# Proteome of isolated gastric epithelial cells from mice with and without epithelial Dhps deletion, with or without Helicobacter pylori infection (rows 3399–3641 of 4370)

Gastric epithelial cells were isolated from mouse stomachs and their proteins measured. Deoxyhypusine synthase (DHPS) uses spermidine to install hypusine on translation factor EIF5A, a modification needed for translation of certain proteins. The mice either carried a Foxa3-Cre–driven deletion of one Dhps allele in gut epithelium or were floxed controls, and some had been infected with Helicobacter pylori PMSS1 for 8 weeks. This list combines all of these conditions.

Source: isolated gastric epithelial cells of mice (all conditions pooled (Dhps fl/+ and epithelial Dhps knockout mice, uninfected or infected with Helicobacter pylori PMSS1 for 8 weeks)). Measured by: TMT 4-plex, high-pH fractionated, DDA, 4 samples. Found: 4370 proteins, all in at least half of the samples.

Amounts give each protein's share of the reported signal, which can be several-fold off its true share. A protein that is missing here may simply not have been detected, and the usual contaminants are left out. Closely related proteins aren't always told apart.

Cgnl1, Cingulin-like protein 1	7 ppm
Tbc1d22a, TBC1 domain family member 22A	7 ppm
Slc26a6, Solute carrier family 26 member 6	6.9 ppm
Acy1, Aminoacylase-1	6.9 ppm
Pold1, DNA polymerase delta catalytic subunit	6.9 ppm
Git1, ARF GTPase-activating protein GIT1	6.9 ppm
Sorbs3, Vinexin	6.9 ppm
Prps1, Ribose-phosphate pyrophosphokinase 1	6.9 ppm
Fblim1, Filamin-binding LIM protein 1	6.9 ppm
Ap1g2, AP-1 complex subunit gamma-like 2	6.9 ppm
Slc35e1, Solute carrier family 35 member E1	6.8 ppm
Ube4a, Ubiquitin conjugation factor E4 A	6.8 ppm
Clasp2, CLIP-associating protein 2	6.8 ppm
Hax1, HCLS1-associated protein X-1	6.8 ppm
Grb2, Growth factor receptor-bound protein 2	6.7 ppm
Tsr1, Pre-rRNA-processing protein TSR1 homolog	6.7 ppm
Pde12, 2',5'-phosphodiesterase 12	6.7 ppm
Tdrd7, Tudor domain-containing protein 7	6.7 ppm
Pgs1, CDP-diacylglycerol--glycerol-3-phosphate 3-phosphatidyltransferase, mitochondrial	6.7 ppm
Paxbp1, PAX3- and PAX7-binding protein 1	6.7 ppm
Gpr180, Integral membrane protein GPR180	6.7 ppm
H2-Aa, H-2 class II histocompatibility antigen, A-B alpha chain	6.7 ppm
Farp1, FERM, ARHGEF and pleckstrin domain-containing protein 1	6.7 ppm
Uqcc5, Ubiquinol-cytochrome c reductase complex assembly factor 5	6.7 ppm
Tmem177, Transmembrane protein 177	6.7 ppm
Mbd3, Methyl-CpG-binding domain protein 3	6.7 ppm
Hras, GTPase HRas	6.7 ppm
Slc7a5, Large neutral amino acids transporter small subunit 1	6.6 ppm
Hspa13, Heat shock 70 kDa protein 13	6.6 ppm
Pex1, Peroxisomal ATPase PEX1	6.6 ppm
Pptc7, Protein phosphatase PTC7 homolog	6.6 ppm
Psmb10, Proteasome subunit beta type-10	6.6 ppm
Bag1, BAG family molecular chaperone regulator 1	6.6 ppm
Snx18, Sorting nexin-18	6.6 ppm
Bin1, Myc box-dependent-interacting protein 1	6.6 ppm
Aldh1b1, Aldehyde dehydrogenase X, mitochondrial	6.6 ppm
Q9CYI0, Protein Njmu-R1	6.6 ppm
Gpr107, Protein GPR107	6.6 ppm
Dnajb14, DnaJ homolog subfamily B member 14	6.6 ppm
Arih2, E3 ubiquitin-protein ligase ARIH2	6.5 ppm
Hspbp1, Hsp70-binding protein 1	6.5 ppm
Znf638, Zinc finger protein 638	6.5 ppm
Ostf1, Osteoclast-stimulating factor 1	6.5 ppm
Trappc4, Trafficking protein particle complex subunit 4	6.5 ppm
Xpot, Exportin-T	6.5 ppm
Mat2b, Methionine adenosyltransferase 2 subunit beta	6.4 ppm
Nherf2, Na(+)/H(+) exchange regulatory cofactor NHE-RF2	6.4 ppm
Tbc1d13, TBC1 domain family member 13	6.4 ppm
Rfc5, Replication factor C subunit 5	6.4 ppm
Gulo, L-gulonolactone oxidase	6.4 ppm
Cdc42bpg, Serine/threonine-protein kinase MRCK gamma	6.4 ppm
St3gal6, Type 2 lactosamine alpha-2,3-sialyltransferase	6.4 ppm
Cox17, Cytochrome c oxidase copper chaperone	6.4 ppm
Alox5, Polyunsaturated fatty acid 5-lipoxygenase	6.4 ppm
Ddx27, Probable ATP-dependent RNA helicase DDX27	6.4 ppm
Manba, Beta-mannosidase	6.3 ppm
Slc66a3, Solute carrier family 66 member 3	6.3 ppm
Dennd10, DENN domain-containing protein 10	6.3 ppm
Pla2g4c, Cytosolic phospholipase A2 gamma	6.3 ppm
Zc3h15, Zinc finger CCCH domain-containing protein 15	6.3 ppm
Nup85, Nuclear pore complex protein Nup85	6.3 ppm
Fhip2a, FHF complex subunit HOOK interacting protein 2A	6.3 ppm
Ppil2, RING-type E3 ubiquitin-protein ligase PPIL2	6.3 ppm
Magi1, Membrane-associated guanylate kinase, WW and PDZ domain-containing protein 1	6.3 ppm
Vps8, Vacuolar protein sorting-associated protein 8 homolog	6.3 ppm
Fabp1, Fatty acid-binding protein, liver	6.2 ppm
Nelfcd, Negative elongation factor D	6.2 ppm
Cela1, Chymotrypsin-like elastase family member 1	6.2 ppm
Fabp2, Fatty acid-binding protein, intestinal	6.2 ppm
Dazap1, DAZ-associated protein 1	6.2 ppm
Naa30, N-alpha-acetyltransferase 30	6.1 ppm
Nt5c, 5'(3')-deoxyribonucleotidase, cytosolic type	6.1 ppm
Scpep1, Retinoid-inducible serine carboxypeptidase	6.1 ppm
Mfsd5, Molybdate-anion transporter	6.1 ppm
Tspan3, Tetraspanin-3	6.1 ppm
Nudt21, Cleavage and polyadenylation specificity factor subunit 5	6.1 ppm
Lnpep, Leucyl-cystinyl aminopeptidase	6.1 ppm
Pbdc1, Protein PBDC1	6.1 ppm
Map7, Ensconsin	6.1 ppm
Klhl22, Kelch-like protein 22	6.1 ppm
Eif4g3, Eukaryotic translation initiation factor 4 gamma 3	6.1 ppm
Ccdc90b, Coiled-coil domain-containing protein 90B, mitochondrial	6.1 ppm
Ranbp1, Ran-specific GTPase-activating protein	6.1 ppm
Pld6, Mitochondrial cardiolipin hydrolase	6.1 ppm
Anxa13, Annexin A13	6.1 ppm
Pusl1, tRNA pseudouridine synthase-like 1	6.1 ppm
Fn1, Fibronectin	6.1 ppm
Dennd2d, DENN domain-containing protein 2D	6.1 ppm
Ctsc, Dipeptidyl peptidase 1	6 ppm
Zfr, Zinc finger RNA-binding protein	6 ppm
Fmc1, Protein FMC1 homolog	6 ppm
Erbb2, Receptor tyrosine-protein kinase erbB-2	6 ppm
Mgll, Monoglyceride lipase	6 ppm
Tex10, Testis-expressed protein 10	6 ppm
Sgpp2, Sphingosine-1-phosphate phosphatase 2	6 ppm
Abhd10, Palmitoyl-protein thioesterase ABHD10, mitochondrial	6 ppm
Cdk5, Cyclin-dependent kinase 5	6 ppm
Tmem126b, Complex I assembly factor TMEM126B, mitochondrial	6 ppm
Pum3, Pumilio homolog 3	6 ppm
Ripk3, Receptor-interacting serine/threonine-protein kinase 3	6 ppm
Nudt3, Diphosphoinositol polyphosphate phosphohydrolase 1	5.9 ppm
Il18, Interleukin-18	5.9 ppm
Mphosph10, U3 small nucleolar ribonucleoprotein protein MPP10	5.9 ppm
Pank4, 4'-phosphopantetheine phosphatase	5.9 ppm
Gripap1, GRIP1-associated protein 1	5.9 ppm
Dhx30, ATP-dependent RNA helicase DHX30	5.9 ppm
Eif4b, Eukaryotic translation initiation factor 4B	5.9 ppm
Ugt1a1, UDP-glucuronosyltransferase 1A1	5.8 ppm
Slc27a1, Long-chain fatty acid transport protein 1	5.8 ppm
Chmp6, Charged multivesicular body protein 6	5.8 ppm
Optn, Optineurin	5.8 ppm
Mlst8, Target of rapamycin complex subunit LST8	5.7 ppm
Tecpr1, Tectonin beta-propeller repeat-containing protein 1	5.7 ppm
Prkdc, DNA-dependent protein kinase catalytic subunit	5.7 ppm
Enpp5, Ectonucleotide pyrophosphatase/phosphodiesterase family member 5	5.7 ppm
Rbp1, Retinol-binding protein 1	5.7 ppm
Rps6kb1, Ribosomal protein S6 kinase beta-1	5.7 ppm
Gtf3c5, General transcription factor 3C polypeptide 5	5.7 ppm
Pla2g12a, Group XIIA secretory phospholipase A2	5.7 ppm
Snrpc, U1 small nuclear ribonucleoprotein C	5.7 ppm
Hsd17b6, 17-beta-hydroxysteroid dehydrogenase type 6	5.7 ppm
Hat1, Histone acetyltransferase type B catalytic subunit	5.7 ppm
Degs1, Sphingolipid delta(4)-desaturase DES1	5.7 ppm
Endod1, Endonuclease domain-containing 1 protein	5.7 ppm
Nfix, Nuclear factor 1 X-type	5.7 ppm
Prmt5, Protein arginine N-methyltransferase 5	5.7 ppm
RtcA, RNA 3'-terminal phosphate cyclase	5.7 ppm
Dus3l, tRNA-dihydrouridine(47) synthase [NAD(P)(+)]-like	5.6 ppm
Papola, Poly(A) polymerase alpha	5.6 ppm
Cdk11b, Cyclin-dependent kinase 11B	5.6 ppm
Lmf2, Lipase maturation factor 2	5.6 ppm
Ifih1, Interferon-induced helicase C domain-containing protein 1	5.6 ppm
Txndc9, Thioredoxin domain-containing protein 9	5.6 ppm
Ddx47, Probable ATP-dependent RNA helicase DDX47	5.5 ppm
Ralbp1, RalA-binding protein 1	5.5 ppm
Pdp1, [Pyruvate dehydrogenase [acetyl-transferring]]-phosphatase 1, mitochondrial	5.5 ppm
Crot, Peroxisomal carnitine O-octanoyltransferase	5.5 ppm
Nop53, Ribosome biogenesis protein NOP53	5.5 ppm
Naa16, N-alpha-acetyltransferase 16, NatA auxiliary subunit	5.5 ppm
Cox11, Cytochrome c oxidase assembly protein COX11, mitochondrial	5.5 ppm
Sult2b1, Sulfotransferase 2B1	5.5 ppm
Sorbs2, Sorbin and SH3 domain-containing protein 2	5.5 ppm
Tars3, Threonine--tRNA ligase 2, cytoplasmic	5.4 ppm
Adhfe1, Hydroxyacid-oxoacid transhydrogenase, mitochondrial	5.4 ppm
Ppm1f, Protein phosphatase 1F	5.4 ppm
Atg12, Ubiquitin-like protein ATG12	5.4 ppm
Csnk1g3, Casein kinase I isoform gamma-3	5.4 ppm
Ythdc2, 3'-5' RNA helicase YTHDC2	5.4 ppm
Mrpl50, Large ribosomal subunit protein mL50	5.4 ppm
Anp32b, Acidic leucine-rich nuclear phosphoprotein 32 family member B	5.4 ppm
Wfs1, Wolframin	5.4 ppm
Gtf2b, Transcription initiation factor IIB	5.3 ppm
Pik3r4, Phosphoinositide 3-kinase regulatory subunit 4	5.3 ppm
Exosc4, Exosome complex component RRP41	5.3 ppm
Tpm2, Tropomyosin beta chain	5.3 ppm
Snx13, Sorting nexin-13	5.3 ppm
Sbf1, Myotubularin-related protein 5	5.3 ppm
Ppfia3, Liprin-alpha-3	5.3 ppm
Rnmt, mRNA cap guanine-N(7) methyltransferase	5.3 ppm
Fam177a1, Protein FAM177A1	5.3 ppm
Imp3, U3 small nucleolar ribonucleoprotein protein IMP3	5.3 ppm
Rab23, Ras-related protein Rab-23	5.3 ppm
Gtf3c4, General transcription factor 3C polypeptide 4	5.2 ppm
Lmtk2, Serine/threonine-protein kinase LMTK2	5.2 ppm
Spag9, C-Jun-amino-terminal kinase-interacting protein 4	5.2 ppm
Micu3, Calcium uptake protein 3, mitochondrial	5.2 ppm
Ubfd1, Ubiquitin domain-containing protein UBFD1	5.2 ppm
Pick1, PRKCA-binding protein	5.2 ppm
Thoc3, THO complex subunit 3	5.2 ppm
Tmem51, Transmembrane protein 51	5.2 ppm
Mta1, Metastasis-associated protein MTA1	5.2 ppm
Ube2e3, Ubiquitin-conjugating enzyme E2 E3	5.2 ppm
Myo5a, Unconventional myosin-Va	5.1 ppm
Tbc1d10b, TBC1 domain family member 10B	5.1 ppm
Cfap20, Cilia- and flagella-associated protein 20	5.1 ppm
Tom1, Target of Myb1 membrane trafficking protein	5.1 ppm
Kctd10, BTB/POZ domain-containing adapter for CUL3-mediated RhoA degradation protein 3	5.1 ppm
Grtp1, Growth hormone-regulated TBC protein 1	5.1 ppm
Serinc1, Serine incorporator 1	5.1 ppm
Pde4dip, Myomegalin	5.1 ppm
Gipc1, PDZ domain-containing protein GIPC1	5.1 ppm
Uck2, Uridine-cytidine kinase 2	5.1 ppm
Irf6, Interferon regulatory factor 6	5.1 ppm
Gbp3, Guanylate-binding protein 3	5.1 ppm
Nol9, Polynucleotide 5'-hydroxyl-kinase NOL9	5 ppm
Utp18, U3 small nucleolar RNA-associated protein 18 homolog	5 ppm
Stag1, Cohesin subunit SA-1	5 ppm
Copz2, Coatomer subunit zeta-2	5 ppm
Rmc1, Regulator of MON1-CCZ1 complex	5 ppm
Bcas3, BCAS3 microtubule associated cell migration factor	5 ppm
Eed, Polycomb protein EED	5 ppm
Nsa2, Ribosome biogenesis protein NSA2 homolog	4.9 ppm
Ddx20, Probable ATP-dependent RNA helicase DDX20	4.9 ppm
Atp6ap2, Renin receptor	4.9 ppm
Inppl1, Phosphatidylinositol 3,4,5-trisphosphate 5-phosphatase 2	4.9 ppm
Nucb2, Nucleobindin-2	4.9 ppm
Enoph1, Enolase-phosphatase E1	4.9 ppm
Nxt1, NTF2-related export protein 1	4.9 ppm
Nadk2, NAD kinase 2, mitochondrial	4.9 ppm
Rab33b, Ras-related protein Rab-33B	4.9 ppm
Sars2, Serine--tRNA ligase, mitochondrial	4.9 ppm
Myo9b, Unconventional myosin-IXb	4.9 ppm
Smad1, Mothers against decapentaplegic homolog 1	4.9 ppm
Ntpcr, Cancer-related nucleoside-triphosphatase homolog	4.9 ppm
Pank1, Pantothenate kinase 1	4.9 ppm
Acat2, Acetyl-CoA acetyltransferase, cytosolic	4.9 ppm
Poldip3, Polymerase delta-interacting protein 3	4.9 ppm
Gramd1b, Protein Aster-B	4.9 ppm
Eps8l1, Epidermal growth factor receptor kinase substrate 8-like protein 1	4.9 ppm
Pld1, Phospholipase D1	4.9 ppm
Oma1, Metalloendopeptidase OMA1, mitochondrial	4.9 ppm
Lamc1, Laminin subunit gamma-1	4.9 ppm
Lancl2, LanC-like protein 2	4.8 ppm
Hmgcr, 3-hydroxy-3-methylglutaryl-coenzyme A reductase	4.8 ppm
Zmynd11, Zinc finger MYND domain-containing protein 11	4.8 ppm
Pon1, Serum paraoxonase/arylesterase 1	4.8 ppm
Phpt1, 14 kDa phosphohistidine phosphatase	4.8 ppm
Chd2, Chromodomain-helicase-DNA-binding protein 2	4.8 ppm
Tdrkh, Tudor and KH domain-containing protein	4.8 ppm
Dgke, Diacylglycerol kinase epsilon	4.8 ppm
Dmap1, DNA methyltransferase 1-associated protein 1	4.8 ppm
Ccnk, Cyclin-K	4.8 ppm
Fam114a1, Protein Noxp20	4.8 ppm
Mrpl23, Large ribosomal subunit protein uL23m	4.8 ppm
Slc6a9, Sodium- and chloride-dependent glycine transporter 1	4.7 ppm
Ghdc, GH3 domain-containing protein	4.7 ppm
Hmg20a, High mobility group protein 20A	4.7 ppm
Zfpm1, Zinc finger protein ZFPM1	4.7 ppm
Trappc10, Trafficking protein particle complex subunit 10	4.7 ppm
Rexo2, Oligoribonuclease, mitochondrial	4.7 ppm
Bpgm, Bisphosphoglycerate mutase	4.7 ppm
Aldh1l2, Mitochondrial 10-formyltetrahydrofolate dehydrogenase	4.7 ppm
Mpi, Mannose-6-phosphate isomerase	4.7 ppm
Cmc2, COX assembly mitochondrial protein 2 homolog	4.7 ppm
Cyria, CYFIP-related Rac1 interactor A	4.7 ppm
Aqp3, Aquaporin-3	4.7 ppm
Myef2, Myelin expression factor 2	4.7 ppm
Mtif3, Translation initiation factor IF-3, mitochondrial	4.6 ppm
Alg1, Chitobiosyldiphosphodolichol beta-mannosyltransferase	4.6 ppm
Ngdn, Neuroguidin	4.6 ppm
Snx4, Sorting nexin-4	4.6 ppm
Ston2, Stonin-2	4.6 ppm
Las1l, Ribosomal biogenesis protein LAS1L	4.6 ppm